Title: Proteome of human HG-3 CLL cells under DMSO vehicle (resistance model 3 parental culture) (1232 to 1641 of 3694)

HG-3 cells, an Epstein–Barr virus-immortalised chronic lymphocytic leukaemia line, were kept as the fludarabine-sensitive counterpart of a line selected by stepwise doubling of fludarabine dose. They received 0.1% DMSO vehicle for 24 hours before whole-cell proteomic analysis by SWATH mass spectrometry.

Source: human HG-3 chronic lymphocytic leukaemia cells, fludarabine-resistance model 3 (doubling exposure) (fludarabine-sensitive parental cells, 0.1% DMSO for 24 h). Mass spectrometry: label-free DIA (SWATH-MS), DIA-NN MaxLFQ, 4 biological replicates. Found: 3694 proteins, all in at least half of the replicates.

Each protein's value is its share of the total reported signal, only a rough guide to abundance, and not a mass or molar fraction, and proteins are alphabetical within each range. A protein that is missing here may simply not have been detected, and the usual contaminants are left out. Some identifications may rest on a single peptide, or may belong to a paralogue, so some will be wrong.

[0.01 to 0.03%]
Aladin (AAAS); Active breakpoint cluster region-related protein (ABR); 3-ketoacyl-CoA thiolase, peroxisomal (ACAA1); Acetyl-CoA carboxylase 1 (ACACA); Acyl-coenzyme A thioesterase 13 (ACOT13); Acyl-coenzyme A thioesterase 9, mitochondrial (ACOT9); Fatty acid CoA ligase Acsl3 (ACSL3); Glycogen debranching enzyme (AGL); GTP:AMP phosphotransferase AK3, mitochondrial (AK3).
Aldehyde dehydrogenase family 16 member A1 (ALDH16A1); Aldehyde dehydrogenase X, mitochondrial (ALDH1B1); Succinate-semialdehyde dehydrogenase, mitochondrial (ALDH5A1); AMP deaminase 2 (AMPD2); AP-1 complex subunit gamma-1 (AP1G1); AP-1 complex subunit sigma-1A (AP1S1); AP-2 complex subunit beta (AP2B1); AP-3 complex subunit sigma-1 (AP3S1); DNA repair nuclease/redox regulator APEX1 (APEX1).
DNA dC->dU-editing enzyme APOBEC-3C (APOBEC3C); Apolipoprotein L2 (APOL2); MICOS complex subunit MIC26 (APOO); ADP-ribosylation factor 4 (ARF4); ADP-ribosylation factor 5 (ARF5); ADP-ribosylation factor GTPase-activating protein 2 (ARFGAP2); Rho GTPase-activating protein 17 (ARHGAP17); Rho guanine nucleotide exchange factor 1 (ARHGEF1); ADP-ribosylation factor-like protein 2 (ARL2).
Armadillo repeat-containing protein 8 (ARMC8); Acid ceramidase (ASAH1); Argininosuccinate lyase (ASL); Ubiquitin-like-conjugating enzyme ATG3 (ATG3); Plasma membrane calcium-transporting ATPase 1 (ATP2B1); ATP synthase F(0) complex subunit k, mitochondrial (ATP5MK); ATP synthase peripheral stalk subunit F6, mitochondrial (ATP5PF); BRISC and BRCA1-A complex member 2 (BABAM2); Large proline-rich protein BAG6 (BAG6).
Branched-chain-amino-acid aminotransferase, cytosolic (BCAT1); 2-oxoisovalerate dehydrogenase subunit alpha, mitochondrial (BCKDHA); Flavin reductase (NADPH) (BLVRB); Bone marrow stromal antigen 2 (BST2); Tyrosine-protein kinase BTK (BTK); 18S rRNA (guanine-N(7))-methyltransferase (BUD23); Bystin (BYSL); Splicing factor Cactin (CACTIN); Calcium/calmodulin-dependent protein kinase type II subunit delta (CAMK2D).
Calcium-regulated heat-stable protein 1 (CARHSP1); Histone-arginine methyltransferase CARM1 (CARM1); Coiled-coil domain-containing protein 12 (CCDC12); Coiled-coil domain-containing protein 6 (CCDC6); Cyclin-K (CCNK); B-lymphocyte antigen CD19 (CD19); CD2-associated protein (CD2AP); CD2 antigen cytoplasmic tail-binding protein 2 (CD2BP2); Tumor necrosis factor receptor superfamily member 5 (CD40).
Leukocyte surface antigen CD47 (CD47); T-cell surface glycoprotein CD5 (CD5); CD99 antigen (CD99); Chromatin accessibility complex protein 1 (CHRAC1); Cytosolic iron-sulfur assembly component 2B (CIAO2B); Anamorsin (CIAPIN1); Cip1-interacting zinc finger protein (CIZ1); Chloride intracellular channel protein 4 (CLIC4); CCR4-NOT transcription complex subunit 1 (CNOT1).
CCR4-NOT transcription complex subunit 3 (CNOT3); Coactosin-like protein (COTL1); Cytochrome c oxidase subunit 5B, mitochondrial (COX5B); Cleavage and polyadenylation specificity factor subunit 1 (CPSF1); Cleavage and polyadenylation specificity factor subunit 7 (CPSF7); Beta/gamma crystallin domain-containing protein 1 (CRYBG1); Cleavage stimulation factor subunit 1 (CSTF1); Cleavage stimulation factor subunit 3 (CSTF3); CTP synthase 2 (CTPS2).
Cathepsin D (CTSD); Cullin-1 (CUL1); Cullin-2 (CUL2); Uncharacterized protein CXorf38 (CXorf38); Cytochrome c (CYCS); Cytoplasmic FMR1-interacting protein 2 (CYFIP2); CYFIP-related Rac1 interactor B (CYRIB); Lariat debranching enzyme (DBR1); Dynactin subunit 1 (DCTN1).
dCTP pyrophosphatase 1 (DCTPP1); DDRGK domain-containing protein 1 (DDRGK1); ATP-dependent RNA helicase DDX18 (DDX18); Probable ATP-dependent RNA helicase DDX23 (DDX23); Probable ATP-dependent RNA helicase DDX56 (DDX56); Differentially expressed in FDCP 6 homolog (DEF6); H/ACA ribonucleoprotein complex subunit DKC1 (DKC1); DnaJ homolog subfamily A member 2 (DNAJA2); DnaJ homolog subfamily C member 11 (DNAJC11).
DnaJ homolog subfamily C member 9 (DNAJC9); Deoxyribonuclease-2-alpha (DNASE2); Dynamin-2 (DNM2); Aspartyl aminopeptidase (DNPEP); D-aminoacyl-tRNA deacylase 1 (DTD1); Ethylmalonyl-CoA decarboxylase (ECHDC1); Enoyl-CoA delta isomerase 1, mitochondrial (ECI1); Proteasome adapter and scaffold protein ECM29 (ECPAS); Enhancer of mRNA-decapping protein 4 (EDC4).
Eukaryotic translation elongation factor 1 epsilon-1 (EEF1E1); EH domain-containing protein 1 (EHD1); Interferon-induced, double-stranded RNA-activated protein kinase (EIF2AK2); Translation initiation factor eIF2B subunit alpha (EIF2B1); Translation initiation factor eIF2B subunit delta (EIF2B4); Eukaryotic translation initiation factor 2D (EIF2D); Elongin-B (ELOB); Elongator complex protein 1 (ELP1); Endoplasmic reticulum membrane protein complex subunit 7 (EMC7).
Echinoderm microtubule-associated protein-like 2 (EML2); Echinoderm microtubule-associated protein-like 4 (EML4); Endoplasmic reticulum-Golgi intermediate compartment protein 1 (ERGIC1); Persulfide dioxygenase ETHE1, mitochondrial (ETHE1); Transcription factor ETV6 (ETV6); Exosome complex component RRP4 (EXOSC2); Exosome complex component RRP45 (EXOSC9); Oxaloacetate tautomerase FAHD2A, mitochondrial (FAHD2A); Constitutive coactivator of PPAR-gamma-like protein 1 (FAM120A).
Protein FAM136A (FAM136A); Protein FAM98A (FAM98A); Protein FAM98B (FAM98B); Farnesyl pyrophosphate synthase (FDPS); Protein flightless-1 homolog (FLII); Formin-like protein 1 (FMNL1); Ferritin light chain (FTL); RNA-binding protein FXR1 (FXR1); GA-binding protein alpha chain (GABPA).
Cyclin-G-associated kinase (GAK); Transcriptional repressor p66-beta (GATAD2B); GRIP and coiled-coil domain-containing protein 2 (GCC2); Glutaryl-CoA dehydrogenase, mitochondrial (GCDH); GDP-L-fucose synthase (GFUS); Gamma-glutamylcyclotransferase (GGCT); Growth hormone-inducible transmembrane protein (GHITM); GRB10-interacting GYF protein 2 (GIGYF2); Cytokine-like nuclear factor N-PAC (GLYR1).
Ganglioside GM2 activator (GM2A); Mannose-1-phosphate guanylyltransferase catalytic subunit beta (GMPPB); Guanine nucleotide-binding protein G(s) subunit alpha isoforms XLas (GNAS); Gephyrin (GPHN); Growth factor receptor-bound protein 7 (GRB7); G-rich sequence factor 1 (GRSF1); Glutamate-rich WD repeat-containing protein 1 (GRWD1); Transcription initiation factor IIA subunit 2 (GTF2A2); GTP-binding protein 4 (GTPBP4).
Glycogenin-1 (GYG1); Very-long-chain (3R)-3-hydroxyacyl-CoA dehydratase 3 (HACD3); Histone deacetylase 1 (HDAC1); Protein HGH1 homolog (HGH1); Hepatocyte growth factor-regulated tyrosine kinase substrate (HGS); 3-hydroxyisobutyryl-CoA hydrolase, mitochondrial (HIBCH); Adenosine 5'-monophosphoramidase HINT1 (HINT1); HLA class II histocompatibility antigen, DQ alpha 2 chain (HLA-DQA2); Heme oxygenase 2 (HMOX2).
Heterogeneous nuclear ribonucleoprotein H2 (HNRNPH2); Hydroxysteroid dehydrogenase-like protein 2 (HSDL2); Heat shock 70 kDa protein 14 (HSPA14); Isoleucine--tRNA ligase, mitochondrial (IARS2); Insulin-degrading enzyme (IDE); Isocitrate dehydrogenase [NAD] subunit beta, mitochondrial (IDH3B); Insulin-like growth factor 2 mRNA-binding protein 3 (IGF2BP3); Protein Red (IK); L-amino-acid oxidase (IL4I1).
Integrin-linked kinase-associated serine/threonine phosphatase 2C (ILKAP); 2-hydroxyacyl-CoA lyase 2 (ILVBL); U3 small nucleolar ribonucleoprotein protein IMP4 (IMP4); Integrator complex subunit 11 (INTS11); Importin-9 (IPO9); Probable E3 ubiquitin-protein ligase IRF2BPL (IRF2BPL); Interferon regulatory factor 3 (IRF3); Interferon regulatory factor 5 (IRF5); IST1 homolog (IST1).
Inosine triphosphate pyrophosphatase (ITPA); Kinesin-1 heavy chain (KIF5B); Importin subunit alpha-4 (KPNA3); Importin subunit alpha-7 (KPNA6); Kynurenine--oxoglutarate transaminase 3 (KYAT3); EKC/KEOPS complex subunit LAGE3 (LAGE3); Ragulator complex protein LAMTOR2 (LAMTOR2); Ragulator complex protein LAMTOR3 (LAMTOR3); Ragulator complex protein LAMTOR4 (LAMTOR4).
Lysophosphatidylcholine acyltransferase 1 (LPCAT1); Leupaxin (LPXN); Lipopolysaccharide-responsive and beige-like anchor protein (LRBA); Leucine-rich repeat-containing protein 40 (LRRC40); Putative RNA-binding protein Luc7-like 1 (LUC7L); Lysophospholipase-like protein 1 (LYPLAL1); Mucosa-associated lymphoid tissue lymphoma translocation protein 1 (MALT1); Mesencephalic astrocyte-derived neurotrophic factor (MANF); Mitogen-activated protein kinase 3 (MAPK3).
Methylcrotonoyl-CoA carboxylase subunit alpha, mitochondrial (MCCC1); Guanine nucleotide exchange factor DBS (MCF2L); Myocyte-specific enhancer factor 2C (MEF2C); MMS19 nucleotide excision repair protein homolog (MMS19); Mannosyl-oligosaccharide glucosidase (MOGS); Vacuolar fusion protein MON1 homolog A (MON1A); Mannose-P-dolichol utilization defect 1 protein (MPDU1); Double-strand break repair protein MRE11 (MRE11); Large ribosomal subunit protein bL19m (MRPL19).
Large ribosomal subunit protein uL2m (MRPL2); Large ribosomal subunit protein mL45 (MRPL45); Large ribosomal subunit protein mL50 (MRPL50); Large ribosomal subunit protein mL54 (MRPL54); Large ribosomal subunit protein bL9m (MRPL9); Small ribosomal subunit protein bS16m (MRPS16); Small ribosomal subunit protein uS2m (MRPS2); Small ribosomal subunit protein mS22 (MRPS22); Small ribosomal subunit protein mS27 (MRPS27).
Small ribosomal subunit protein mS34 (MRPS34); RNA-binding protein Musashi homolog 2 (MSI2); Bifunctional methylenetetrahydrofolate dehydrogenase/cyclohydrolase, mitochondrial (MTHFD2); c-Myc-binding protein (MYCBP); Myeloid-derived growth factor (MYDGF); Myosin-10 (MYH10); Unconventional myosin-Ie (MYO1E); NEDD8-activating enzyme E1 regulatory subunit (NAE1); N-acetyl-D-glucosamine kinase (NAGK).
N-acetylneuraminate-9-phosphate synthase (NANS); Condensin complex subunit 1 (NCAPD2); Condensin complex subunit 3 (NCAPG); Nuclear cap-binding protein subunit 1 (NCBP1); Nck-associated protein 1-like (NCKAP1L); BOS complex subunit NCLN (NCLN); Nuclear receptor coactivator 5 (NCOA5); Nicastrin (NCSTN); Protein NDRG2 (NDRG2).
Protein NDRG3 (NDRG3); NADH dehydrogenase [ubiquinone] 1 alpha subcomplex subunit 8 (NDUFA8); NADH dehydrogenase [ubiquinone] 1 alpha subcomplex subunit 9, mitochondrial (NDUFA9); NADH dehydrogenase [ubiquinone] 1 beta subcomplex subunit 10 (NDUFB10); Serine/threonine-protein kinase Nek9 (NEK9); Nuclear factor NF-kappa-B p100 subunit (NFKB2); Nuclear transcription factor Y subunit gamma (NFYC); Protein NipSnap homolog 2 (NIPSNAP2); Omega-amidase NIT2 (NIT2).
Notchless protein homolog 1 (NLE1); RNA-binding protein NOB1 (NOB1); Nucleolar complex protein 4 homolog (NOC4L); H/ACA ribonucleoprotein complex subunit 3 (NOP10); NPC intracellular cholesterol transporter 2 (NPC2); Nucleoplasmin-3 (NPM3); Nuclear respiratory factor 1 (NRF1); Cytosolic Fe-S cluster assembly factor NUBP1 (NUBP1); Nucleobindin-1 (NUCB1).
Nuclear ubiquitous casein and cyclin-dependent kinase substrate 1 (NUCKS1); Nuclear pore complex protein Nup107 (NUP107); Nuclear pore complex protein Nup133 (NUP133); Nuclear pore complex protein Nup155 (NUP155); Nucleoporin NUP188 (NUP188); Nucleoporin Nup43 (NUP43); Nuclear pore complex protein Nup98-Nup96 (NUP98); 2'-5'-oligoadenylate synthase 2 (OAS2); OCIA domain-containing protein 1 (OCIAD1).
UDP-N-acetylglucosamine--peptide N-acetylglucosaminyltransferase 110 kDa subunit (OGT); Dynamin-like GTPase OPA1, mitochondrial (OPA1); Osteoclast-stimulating factor 1 (OSTF1); Platelet-activating factor acetylhydrolase IB subunit beta (PAFAH1B1); Serine/threonine-protein kinase PAK 2 (PAK2); PALM2-AKAP2 fusion protein (PALM2AKAP2); Bifunctional 3'-phosphoadenosine 5'-phosphosulfate synthase 1 (PAPSS1); Programmed cell death protein 6 (PDCD6); Phosducin-like protein 3 (PDCL3).
[Pyruvate dehydrogenase (acetyl-transferring)] kinase isozyme 3, mitochondrial (PDK3); Sister chromatid cohesion protein PDS5 homolog B (PDS5B); Pyridoxal kinase (PDXK); Chronophin (PDXP); Prefoldin subunit 4 (PFDN4); Prefoldin subunit 5 (PFDN5); Glycerol-3-phosphate phosphatase (PGP); Membrane-associated progesterone receptor component 2 (PGRMC2); Phosphatidylinositol 4,5-bisphosphate 3-kinase catalytic subunit delta isoform (PIK3CD).
Phosphatidylinositol transfer protein beta isoform (PITPNB); Plastin-3 (PLS3); Mitochondrial-processing peptidase subunit alpha (PMPCA); Proteasome maturation protein (POMP); NADPH--cytochrome P450 reductase (POR); Inorganic pyrophosphatase 2, mitochondrial (PPA2); Peptidyl-prolyl cis-trans isomerase D (PPID); Peptidyl-prolyl cis-trans isomerase E (PPIE); Protein phosphatase 1 regulatory subunit 14B (PPP1R14B).
Neurabin-1 (PPP1R9A); Serine/threonine-protein phosphatase 2A 55 kDa regulatory subunit B alpha isoform (PPP2R2A); Serine/threonine-protein phosphatase 2A 56 kDa regulatory subunit delta isoform (PPP2R5D); Protein phosphatase 3 catalytic subunit alpha (PPP3CA); Serine/threonine-protein phosphatase 4 catalytic subunit (PPP4C); Serine/threonine-protein phosphatase 5 (PPP5C); Serine/threonine-protein phosphatase 6 catalytic subunit (PPP6C); Palmitoyl-protein thioesterase 1 (PPT1); 5'-AMP-activated protein kinase subunit gamma-1 (PRKAG1).
cAMP-dependent protein kinase type I-alpha regulatory subunit (PRKAR1A); cAMP-dependent protein kinase type II-alpha regulatory subunit (PRKAR2A); Protein kinase C beta type (PRKCB); Pre-mRNA-processing factor 40 homolog A (PRPF40A); Ribose-phosphate pyrophosphokinase 2 (PRPS2); Protein PRRC2A (PRRC2A); Proteasome subunit beta type-5 (PSMB5); Small ribosomal subunit protein mS39 (PTCD3); Tyrosine-protein phosphatase non-receptor type 11 (PTPN11).
Tyrosine-protein phosphatase non-receptor type 2 (PTPN2); Tyrosine-protein phosphatase non-receptor type 7 (PTPN7); Pseudouridylate synthase 1 homolog (PUS1); Pyrroline-5-carboxylate reductase 2 (PYCR2); Glycogen phosphorylase, brain form (PYGB); Dihydropteridine reductase (QDPR); Ras-related protein Rab-1B (RAB1B); Ras-related protein Rab-27A (RAB27A); Rab3 GTPase-activating protein non-catalytic subunit (RAB3GAP2).
Ras-related protein Rab-6A (RAB6A); Rab GTPase-binding effector protein 2 (RABEP2); Geranylgeranyl transferase type-2 subunit alpha (RABGGTA); Guanine nucleotide exchange factor MSS4 (RABIF); UV excision repair protein RAD23 homolog A (RAD23A); mRNA export factor RAE1 (RAE1); Ran-binding protein 3 (RANBP3); Ran guanine nucleotide release factor (RANGRF); RNA-binding protein 26 (RBM26).
RNA-binding protein 27 (RBM27); RNA-binding protein 8A (RBM8A); RalBP1-associated Eps domain-containing protein 1 (REPS1); Regulator of microtubule dynamics protein 1 (RMDN1); Ribonuclease T2 (RNASET2); E3 ubiquitin-protein ligase RNF181 (RNF181); mRNA cap guanine-N(7) methyltransferase (RNMT); Ribosomal protein eL42-like (RPL36AL); Small ribosomal subunit protein eS12 (RPS12).
Small ribosomal subunit protein uS19 (RPS15); U3 small nucleolar RNA-interacting protein 2 (RRP9); RNA 3'-terminal phosphate cyclase (RTCA); Histone deacetylase complex subunit SAP18 (SAP18); U4/U6.U5 tri-snRNP-associated protein 1 (SART1); Protein SCO1 homolog, mitochondrial (SCO1); Secernin-1 (SCRN1); Succinate dehydrogenase [ubiquinone] iron-sulfur subunit, mitochondrial (SDHB); Protein SEC13 homolog (SEC13).
Vesicle-trafficking protein SEC22b (SEC22B); Translocation protein SEC63 homolog (SEC63); Selenide, water dikinase 2 (SEPHS2); Serpin B10 (SERPINB10); Splicing factor 3B subunit 6 (SF3B6); Small glutamine-rich tetratricopeptide repeat-containing protein alpha (SGTA); Sedoheptulokinase (SHPK); Superkiller complex protein 8 (SKIC8); Neutral amino acid transporter A (SLC1A4).
Long-chain fatty acid transport protein 4 (SLC27A4); SAFB-like transcription modulator (SLTM); Stromal membrane-associated protein 1 (SMAP1); U1 small nuclear ribonucleoprotein A (SNRPA); Sortilin-related receptor (SORL1); 28S rRNA (uridine-N(3))-methyltransferase (SPOUT1); Serine palmitoyltransferase 1 (SPTLC1); Sequestosome-1 (SQSTM1); Signal recognition particle subunit SRP54 (SRP54).
Signal recognition particle receptor subunit beta (SRPRB); Serine/arginine repetitive matrix protein 1 (SRRM1); Serine/arginine-rich splicing factor 11 (SRSF11); Translocon-associated protein subunit gamma (SSR3); Translocon-associated protein subunit delta (SSR4); Signal transducer and activator of transcription 5A (STAT5A); Double-stranded RNA-binding protein Staufen homolog 1 (STAU1); Serine/threonine-protein kinase 4 (STK4); Syntaxin-binding protein 3 (STXBP3).
Succinate--CoA ligase [ADP/GDP-forming] subunit alpha, mitochondrial (SUCLG1); Transcription elongation factor SPT5 (SUPT5H); Switch-associated protein 70 (SWAP70); Antigen peptide transporter 1 (TAP1); Tapasin (TAPBP); Threonine--tRNA ligase, mitochondrial (TARS2); Transducin beta-like protein 3 (TBL3); Nucleolysin TIAR (TIAL1); Fructose-2,6-bisphosphatase TIGAR (TIGAR).
Transmembrane 9 superfamily member 3 (TM9SF3); Calcium load-activated calcium channel (TMCO1); Transmembrane protein 223 (TMEM223); Transmembrane protein 263 (TMEM263); Tumor necrosis factor alpha-induced protein 8 (TNFAIP8); Transportin-3 (TNPO3); Toll-interacting protein (TOLLIP); TNF receptor-associated factor 1 (TRAF1); Transient receptor potential cation channel subfamily V member 2 (TRPV2).
Translin-associated protein X (TSNAX); Pre-rRNA-processing protein TSR1 homolog (TSR1); Thiosulfate:glutathione sulfurtransferase (TSTD1); Tubulin--tyrosine ligase-like protein 12 (TTLL12); Thioredoxin reductase 1, cytoplasmic (TXNRD1); Ubiquitin-like modifier-activating enzyme 5 (UBA5); Ubiquitin-like modifier-activating enzyme 6 (UBA6); Ubiquitin-conjugating enzyme E2 N (UBE2N); Ubiquitin-like protein 4A (UBL4A).
Putative E3 ubiquitin-protein ligase UBR7 (UBR7); UBX domain-containing protein 4 (UBXN4); Ubiquitin carboxyl-terminal hydrolase isozyme L3 (UCHL3); Protein unc-45 homolog A (UNC45A); Uroporphyrinogen decarboxylase (UROD); U3 small nucleolar RNA-associated protein 4 homolog (UTP4); Vesicle-associated membrane protein 7 (VAMP7); Vacuolar protein sorting-associated protein VTA1 homolog (VTA1); Ribosome biogenesis protein WDR12 (WDR12).
WD repeat-containing protein 36 (WDR36); WD repeat-containing protein 5 (WDR5); Serine/threonine-protein kinase WNK1 (WNK1); Telomerase Cajal body protein 1 (WRAP53); Xaa-Pro aminopeptidase 1 (XPNPEP1); Exportin-7 (XPO7); Exportin-T (XPOT); Y-box-binding protein 3 (YBX3); Synaptobrevin homolog YKT6 (YKT6).
Zinc finger CCCH domain-containing protein 11A (ZC3H11A); Zinc finger CCCH domain-containing protein 15 (ZC3H15); Zinc finger CCCH-type antiviral protein 1 (ZC3HAV1); CAAX prenyl protease 1 homolog (ZMPSTE24); Zinc finger protein 706 (ZNF706).